# Mus musculus Exph5 Exophilin-5

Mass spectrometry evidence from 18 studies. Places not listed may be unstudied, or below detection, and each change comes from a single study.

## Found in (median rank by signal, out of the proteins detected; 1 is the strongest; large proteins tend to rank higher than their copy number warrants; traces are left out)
• MIN6 cells: no. 1100 of 8300 (1 study)
• intestinal crypts: no. 1700 of 4100 (1 study)
• cortical GFP-negative cells: no. 2200 of 4700 (1 study)
• NIH-3T3 cells: no. 2900 of 5700 (1 study)
• forearm bone: no. 3500 of 6400 (1 study)
• cerebellum: no. 3700 of 6700 (2 studies, 3400 to 4000)
• femur: no. 3700 of 6200 (1 study)
• embryonic cerebral cortex: no. 3400 of 5300 (1 study)
• paw skin: no. 4100 of 6900 (2 studies, 4000 to 4100)
• pelvis: no. 3900 of 6100 (1 study)
• colon epithelium (Mus musculus with Citrobacter rodentium): no. 4300 of 6300 (1 study)
• cerebral cortex: no. 5200 of 8600 (1 study)
• colon epithelial cells: no. 5400 of 7700 (1 study)
• brain: no. 6000 of 9700 (2 studies, 5800 to 6200)

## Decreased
• 24 h 2D culture of primary hepatocytes vs whole liver [primary hepatocytes isolated from liver of adult male C57BL/6NTac mice and 2D-cultured vs liver of adult male C57BL/6NTac mice]: quantified only in Liver (n=8)

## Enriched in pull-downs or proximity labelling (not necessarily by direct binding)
• PSD95 turboID vs cytosolic turboID [streptavidin pull-downs of biotinylated proteins from mouse cortical neurons]: 2.3x (n=2)
• Homer1 turboID vs cytosolic turboID [streptavidin pull-downs of biotinylated proteins from mouse cortical neurons]: 2.6x (n=2)
• PSD-targeted TurboID vs no TurboID [streptavidin pull-downs from somatosensory cortex of Tlx3-Cre mice (layer 5 IT neurons)]: quantified only in Tlx3 PSD (n=2)
• PSD-targeted TurboID vs cytoplasmic TurboID [streptavidin pull-downs from somatosensory cortex of Tlx3-Cre mice (layer 5 IT neurons)]: 2.2x (n=3)

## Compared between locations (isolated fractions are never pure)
• GFP-positive interneurons vs GFP-negative cells, both sham [Mus musculus]: 2.9x higher (n=6)

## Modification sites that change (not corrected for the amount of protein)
• S1724 phosphorylation (Q0VAV2): TrkC D240A;D242A knock-in vs wild type [cortex of 4-6 week-old mice]: 1.4x higher (n=4)